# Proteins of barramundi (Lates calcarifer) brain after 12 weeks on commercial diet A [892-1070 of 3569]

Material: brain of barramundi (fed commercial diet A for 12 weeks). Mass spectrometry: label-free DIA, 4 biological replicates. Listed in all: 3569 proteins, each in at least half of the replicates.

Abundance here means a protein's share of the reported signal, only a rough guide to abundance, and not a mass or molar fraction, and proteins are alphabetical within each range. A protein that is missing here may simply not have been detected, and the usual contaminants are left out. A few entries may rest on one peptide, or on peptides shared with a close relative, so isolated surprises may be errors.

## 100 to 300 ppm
- A0A4W6BJF3, Ribosomal protein L10
- A0A4W6C338, Zgc:152830
- A0A4W6C3J5, Microtubule-associated protein 1Aa
- A0A4W6C7H2, Brevican
- A0A4W6CMN2, A kinase (PRKA) anchor protein 12b
- A0A4W6CVM1, Biliverdin reductase A
- A0A4W6D0S0, Zinc finger C2HC domain-containing protein 1A
- A0A4W6D198, Serine/threonine-protein phosphatase (EC 3.1.3.16)
- A0A4W6D8K3, Uncharacterized protein
- A0A4W6FDR8, Inter-alpha-trypsin inhibitor heavy chain 3
- A0A4W6GAH1, Ankyrin 2a, neuronal
- ACP1, Low molecular weight phosphotyrosine protein phosphatase (LMW-PTP) (LMW-PTPase) (EC 3.1.3.2) (EC 3.1.3.48) (Low molecular weight cytosolic acid phosphatase) [A0A4W6DBK5]
- ACTR3, Actin-related protein 3 [A0A4W6D7L7]
- ADAM22, ADAM metallopeptidase domain 22 [A0A4W6BR67]
- AHCYL1, Adenosylhomocysteinase like 1 [A0A4W6ENE5]
- AKR7L, Aldo-keto reductase family 7, member A3 (aflatoxin aldehyde reductase) [A0A4W6EZP3]
- ALDH1L2, 10-formyltetrahydrofolate dehydrogenase (EC 1.5.1.6) [A0A4W6ENZ1]
- aldh3a2b, Aldehyde dehydrogenase [A0A4W6F2R1]
- apoc1, Apolipoprotein C-I [A0A4W6DAT6]
- ATL1, Atlastin GTPase 1 [A0A4W6FN76]
- BLVRB, Biliverdin reductase B [A0A4W6CZ02]
- C8A, Complement C8 alpha chain (Complement component C8 alpha chain) [A0A4W6C0D8]
- CCT4, T-complex protein 1 subunit delta [A0A4W6G7A6]
- CISD1, CDGSH iron-sulfur domain-containing protein 1 (Zgc:110843) [A0A4W6FSF7]
- CORO2B, Coronin [A0A4W6F7H3]
- CPE, Carboxypeptidase E [A0A4W6EGY6]
- CPNE3, Copine III [A0A4W6G3J2]
- CRIP2, Cysteine-rich protein 2 [A0A4W6BUB7]
- CTNNB1, Catenin beta 1 [A0A4W6CS54]
- DDX39A, RNA helicase (EC 3.6.4.13) [A0A4W6EDX8]
- ddx61, RNA helicase (EC 3.6.4.13) (DEAD box protein 6) [A0A4W6BIH6]
- EPHX1, Epoxide hydrolase (EC 3.3.2.9) [A0A4W6DP91]
- FAM171A2, Family with sequence similarity 171 member A2 (Protein FAM171A2 isoform X2) [A0A4W6E786]
- G3BP1, GTPase activating protein (SH3 domain) binding protein 1 [A0A4W6CN21]
- GABRB2, Gamma-aminobutyric acid type A receptor subunit beta2a [A0A4W6E5I1]
- galk1, Galactokinase [A0A4W6EIV1]
- GLRX3, Glutaredoxin 3 [A0A4W6BXL4]
- GMPR2, GMP reductase (GMPR) (EC 1.7.1.7) (Guanosine 5'-monophosphate oxidoreductase) (Guanosine monophosphate reductase) [A0A4W6BPZ6]
- GRM3, Metabotropic glutamate receptor 3 [A0A4W6DDK6]
- IGLON5, IgLON family member 5 [A0A4W6BTV3]
- ITPR1, Inositol 1,4,5-trisphosphate receptor [A0A4W6FYQ5]
- IVD, Isovaleryl-CoA dehydrogenase, mitochondrial (EC 1.3.8.1) (EC 1.3.8.4) (Butyryl-CoA dehydrogenase) [A0A4W6FD57]
- KCTD4, BTB/POZ domain-containing protein KCTD4 (Potassium channel tetramerization domain containing 4) [A0A4W6FI47]
- LETM1, Mitochondrial proton/calcium exchanger protein (Electroneutral mitochondrial K(+)/H(+)exchanger) (Leucine zipper-EF-hand-containing transmembrane protein 1) [A0A4W6BKR0]
- LOC108872926, Cytochrome c [A0A4W6C242]
- LOC108884765, Tolloid-like protein 2 [A0A4W6BMF0]
- LOC108889630, Pentraxin family member [A0A4W6E1N1]
- LYPLA2, palmitoyl-protein hydrolase (EC 3.1.2.22) [A0A4W6DPB7]
- MAP4K4, Mitogen-activated protein kinase kinase kinase kinase 4 [A0A4W6G661]
- MAPK10, Stress-activated protein kinase JNK (EC 2.7.11.24) [A0A4W6CEH1]
- MAPRE3, Microtubule-associated protein RP/EB family member 3a isoform X1 (Microtubule-associated protein, RP/EB family, member 3a) [A0A4W6ETK3]
- MVP, Major vault protein [A0A4W6FFJ6]
- OXR1, Oxidation resistance protein 1 [A0A4W6E3X0]
- PDHX, Dihydrolipoamide acetyltransferase component of pyruvate dehydrogenase complex (EC 2.3.1.-) [A0A4W6EIQ5]
- PGLS, 6-phosphogluconolactonase (6PGL) (EC 3.1.1.31) [A0A4W6FQZ0]
- PSMA8, Proteasome 20S subunit alpha 8 [A0A4W6DAQ3]
- PSME1, Proteasome activator complex subunit 1 (Proteasome activator 28 subunit alpha) [A0A4W6C1J1]
- RIDA, 2-iminobutanoate/2-iminopropanoate deaminase (Reactive intermediate imine deaminase A homolog) [A0A4W6F1P4]
- RPN1, Dolichyl-diphosphooligosaccharide--protein glycosyltransferase subunit 1 [A0A4W6FCD7]
- RPS11, Small ribosomal subunit protein uS17 (40S ribosomal protein S11) [A0A4W6CPI1]
- serpinf1, Pigment epithelium-derived factor [A0A4W6C6V9]
- si:ch211-10a23.2, Galectin [A0A4W6FD79]
- SLC25A13, Solute carrier family 25 member 13 [A0A4W6EM66]
- TALDO1, Transaldolase (EC 2.2.1.2) [A0A4W6ERP8]
- tmed4, Transmembrane p24 trafficking protein 4 [A0A4W6E8Y0]
- TMX3, protein disulfide-isomerase (EC 5.3.4.1) [A0A4W6E0L4]
- TOLLIP, Toll-interacting protein [A0A4W6CZQ2]
- VPS36, Vacuolar protein-sorting-associated protein 36 (ESCRT-II complex subunit VPS36) [A0A4W6DCA5]
- WBP2, WW domain binding protein 2 [A0A4W6FBD5]
- zgc:162944, Glutamine amidotransferase-like class 1 domain-containing protein 3, mitochondrial (Zgc:162944) [A0A4W6DBR7]

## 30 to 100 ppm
- A0A4W6BY79, Eukaryotic translation initiation factor 5B (Translation initiation factor IF-2)
- A0A4W6C345, Discs, largehomolog 1
- A0A4W6D1P5, Disintegrin and metalloproteinase domain-containing protein 10 (EC 3.4.24.81) (Kuzbanian protein homolog)
- A0A4W6D285, Amine oxidase (EC 1.4.3.-)
- A0A4W6DAY6, Serine/threonine-protein kinase OSR1 (EC 2.7.11.1) (Oxidative stress-responsive 1 protein)
- A0A4W6EI93, Solute carrier family 12 member 10, tandem duplicate 1
- A0A4W6EQD7, protein-tyrosine-phosphatase (EC 3.1.3.48)
- A0A4W6F6N2, S-(hydroxymethyl)glutathione dehydrogenase (EC 1.1.1.284)
- A0A4W6FC31, S100 calcium binding protein U
- A0A4W6FI08, F-box protein 2
- A0A4W6FZW3, Septin
- A0A4W6GA74, Zgc:162780
- A0A4W6GBF8, protein-tyrosine-phosphatase (EC 3.1.3.48)
- ACADSB, Short/branched chain specific acyl-CoA dehydrogenase, mitochondrial [A0A4W6F344]
- ACAT2, Acetyl-CoA acetyltransferase 2 (Acetyl-CoA acetyltransferase, cytosolic) [A0A4W6ELY7]
- ACOT7, Acyl-CoA thioesterase 7 (Cytosolic acyl coenzyme A thioester hydrolase isoform X3) [A0A4W6G5F7]
- AGAP3, ArfGAP with GTPase domain, ankyrin repeat and PH domain 3 [A0A4W6CAH2]
- ANK3, Ankyrin 3 [A0A4W6C1H5]
- ANXA11, Annexin [A0A4W6D911]
- AP1B1, AP complex subunit beta [A0A4W6G9Z5]
- AP2A2, AP-2 complex subunit alpha [A0A4W6D6W0]
- ARL6IP5, PRA1 family protein [A0A4W6DEN5]
- ASS1, argininosuccinate synthase (EC 6.3.4.5) (Citrulline--aspartate ligase) [A0A4W6CWT8]
- BDH2, Dehydrogenase/reductase SDR family member 6 [A0A4W6BTT7]
- BSG, Basigin [A0A4W6BYE0]
- C1QBP, Complement component 1 Q subcomponent-binding protein, mitochondrial [A0A4W6EIF5]
- C8B, Complement component C8 beta chain (Complement component 8 subunit beta) [A0A4W6BXE3]
- ca4a, Carbonic anhydrase (EC 4.2.1.1) [A0A4W6ES14]
- CANX, Calnexin [A0A4W6CPZ7]
- CDS2, Phosphatidate cytidylyltransferase (EC 2.7.7.41) [A0A4W6E9R8]
- CLU, Clusterin [A0A4W6FSV7]
- DBNL, Drebrin-like b [A0A4W6G5C9]
- DYNLRB1, Dynein light chain roadblock [A0A4W6C2J6]
- ECI1, Enoyl-CoA delta isomerase 1 [A0A4W6F1T2]
- EIF3G, Eukaryotic translation initiation factor 3 subunit G [A0A4W6FWD6]
- EIF3L, Eukaryotic translation initiation factor 3 subunit L [A0A4W6FE41]
- ENO3, Beta-enolase (EC 4.2.1.11) (2-phospho-D-glycerate hydro-lyase) [A0A4W6E4F6]
- EPHB2, receptor protein-tyrosine kinase (EC 2.7.10.1) [A0A4W6DJQ4]
- ETFDH, Electron transfer flavoprotein-ubiquinone oxidoreductase (ETF-QO) (EC 1.5.5.1) [A0A4W6FBP9]
- FASN, Fatty acid synthase (EC 1.1.1.100) (EC 1.3.1.39) (EC 2.3.1.38) (EC 2.3.1.39) (EC 2.3.1.41) (EC 2.3.1.85) (EC 3.1.2.14) (EC 4.2.1.59) [A0A4W6DNP8]
- fkbp1ab, peptidylprolyl isomerase (EC 5.2.1.8) [A0A4W6BQG8]
- FXYD6, FXYD domain-containing ion transport regulator [A0A4W6E9Y2]
- GABRB3, Gamma-aminobutyric acid receptor subunit beta-3 isoform X2 (Gamma-aminobutyric acid type A receptor subunit beta3) [A0A4W6FH56]
- GLRX, Glutaredoxin (thioltransferase) (Glutaredoxin-1) [A0A4W6CT74]
- GPRC5B, G protein-coupled receptor, class C, group 5, member Ba [A0A4W6BZS3]
- GRM2, Glutamate receptor, metabotropic 2b [A0A4W6D229]
- gsta.1, glutathione transferase (EC 2.5.1.18) [A0A4W6DZI7]
- LAMA2, Laminin subunit alpha 2 [A0A4W6BWC7]
- LIN7A, Protein lin-7 homolog [A0A4W6C3Q0]
- LOC108874633, Fibrinogen alpha chain [A0A4W6CP46]
- LOC108879280, Calcium/calmodulin-dependent protein kinase kinase 2 isoform X1 (Si:ch73-62l21.1) [A0A4W6CH63]
- LOC108883639, Dynein cytoplasmic 1 intermediate chain 2 (Dynein, cytoplasmic 1, intermediate chain 2a isoform X4) [A0A4W6F2N0]
- LOC108895154, C-terminal-binding protein 1 [A0A4W6FZ88]
- LOC108902884, Galectin [A0A4W6DTA8]
- MADD, MAP kinase-activating death domain protein [A0A4W6EQM6]
- mao, Amine oxidase (EC 1.4.3.-) [A0A4W6EHE0]
- MAP2K2, Dual specificity mitogen-activated protein kinase kinase 2 (EC 2.7.12.2) (ERK activator kinase 2) (MAPK/ERK kinase 2) [A0A4W6CLN1]
- MAP6, Microtubule associated protein 6 (Microtubule-associated protein 6 homolog isoform X2) [A0A4W6E6G4]
- MCCC2, Methylcrotonoyl-CoA carboxylase beta chain, mitochondrial [A0A4W6EVG5]
- micos13, MICOS complex subunit MIC13 [A0A4W6BZ03]
- MINK1, Misshapen-like kinase 1 [A0A4W6BQJ9]
- NANS, N-acetylneuraminic acid synthase a (Sialic acid synthase) [A0A4W6D3L3]
- NCKIPSD, NCK interacting protein with SH3 domain (NCK-interacting protein with SH3 domain isoform X2) [A0A4W6ES74]
- NDUFS7, NADH dehydrogenase [ubiquinone] iron-sulfur protein 7, mitochondrial (Complex I-20kD) (NADH-ubiquinone oxidoreductase 20 kDa subunit) [A0A4W6D8N8]
- NEGR1, Neuronal growth regulator 1 [A0A4W6DRN6]
- NRGN, Neurogranin (protein kinase C substrate, RC3) a [A0A4W6D0L3]
- ntm, Neurotrimin [A0A4W6DST0]
- NUDT9, Nudix (nucleoside diphosphate linked moiety X)-type motif 9 [A0A4W6BTQ1]
- PACS1, Phosphofurin acidic cluster sorting protein 1a [A0A4W6DB12]
- PCBP2, Poly(RC)-binding protein 2 isoform X1 (Poly(rC) binding protein 2) [A0A4W6F472]
- PGRMC2, Membrane-associated progesterone receptor component 2 (Progesterone receptor membrane component 2) [A0A4W6CJI4]
- PHF24, PHD finger protein 24 [A0A4W6C424]
- pin1, Peptidyl-prolyl cis-trans isomerase (EC 5.2.1.8) [A0A4W6DKF1]
- PIP5K1C, Phosphatidylinositol 4-phosphate 5-kinase type-1 gamma isoform X1 (Phosphatidylinositol-4-phosphate 5-kinase type 1 gamma) [A0A4W6D7W8]
- PLPP6, Polyisoprenoid diphosphate/phosphate phosphohydrolase PLPP6 (EC 3.6.1.68) (Phospholipid phosphatase 6) [A0A4W6CYQ3]
- PPFIA3, PTPRF interacting protein alpha 3 [A0A4W6CFK0]
- PPP2R5B, Serine/threonine protein phosphatase 2A regulatory subunit [A0A4W6EJY6]
- PRKAR2A, cAMP-dependent protein kinase type II-alpha regulatory subunit [A0A4W6G8K4]
- PRKCA, Protein kinase C (EC 2.7.11.13) [A0A4W6FSJ8]
- PSMA3, Proteasome subunit alpha type [A0A4W6G951]
- PTPA, Serine/threonine-protein phosphatase 2A activator (EC 5.2.1.8) (Phosphotyrosyl phosphatase activator) [A0A4W6F625]
- PTPRD, protein-tyrosine-phosphatase (EC 3.1.3.48) [A0A4W6EA77]
- PURA, Purine rich element binding protein A (Transcriptional activator protein Pur-alpha) [A0A4W6FRH1]
- RAB10, RAB10, member RAS oncogene family [A0A4W6DJF7]
- RARS1, Arginine--tRNA ligase, cytoplasmic (EC 6.1.1.19) (Arginyl-tRNA synthetase) [A0A4W6G5R1]
- rdh12l, Retinol dehydrogenase 12, like [A0A4W6E0W3]
- RDH14, Retinol dehydrogenase 14b [A0A4W6EJF3]
- RGN, Regucalcin (EC 3.1.1.17) (Gluconolactonase) [A0A4W6G0N7]
- RHBG, Rh family B glycoprotein [A0A4W6D3U0]
- RPE65, Retinoid isomerohydrolase RPE65 b [A0A4W6F4S8]
- RPL15, Ribosomal protein L15 [A0A4W6BYH0]
- RPS4X, 40S ribosomal protein S4 [A0A4W6FM44]
- RPS9, Small ribosomal subunit protein uS4 (40S ribosomal protein S9) [A0A4W6D317]
- RYR1, Ryanodine receptor 1 [A0A4W6CPC3]
- SART3, Spliceosome associated factor 3, U4/U6 recycling protein [A0A4W6GAT2]
- SEPTIN5, Septin [A0A4W6C4E6]
- SFXN1, Sidoreflexin [A0A4W6E8E1]
- SGIP1, SH3GL interacting endocytic adaptor 1 [A0A4W6D3I9]
- si:dkey-51e6.1, Si:dkey-51e6.1 [A0A4W6DIE1]
- SIRT5, NAD-dependent protein deacylase sirtuin-5, mitochondrial (EC 2.3.1.-) (Regulatory protein SIR2 homolog 5) (SIR2-like protein 5) [A0A4W6FB09]
- SLC12A2, Solute carrier family 12 member 2 [A0A4W6CU99]
- SLC35C2, Solute carrier family 35 member C2 [A0A4W6G288]
- SNX12, Sorting nexin 12 [A0A4W6F1F8]
- SRM, Spermidine synthase [A0A4W6CF23]
- STIP1, Stress-induced-phosphoprotein 1 [A0A4W6EWY2]
- tubb6, Tubulin beta chain [A0A4W6CUN9]
- VPS29, Vacuolar protein sorting-associated protein 29 (Vesicle protein sorting 29) [A0A4W6EAW9]
- XPO1, Exportin 1 [A0A4W6BRQ1]
- zgc:109889, Wiskott-Aldrich syndrome protein family member (WASP family protein member) [A0A4W6CGA6]